MTMR10 (Myotubularin related protein 10) in Chlorocebus sabaeus

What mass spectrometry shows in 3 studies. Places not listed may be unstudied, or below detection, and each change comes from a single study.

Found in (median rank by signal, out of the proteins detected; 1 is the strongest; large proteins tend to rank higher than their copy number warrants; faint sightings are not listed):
Vero E6 cells	#3100 of 5100 (2 studies, 2700 to 3600)
COS-7 cells	#3900 of 7900 (1 study)
Vero E6 cells (Chlorocebus sabaeus with Severe acute respiratory syndrome coronavirus 2)	#3700 of 6100 (1 study)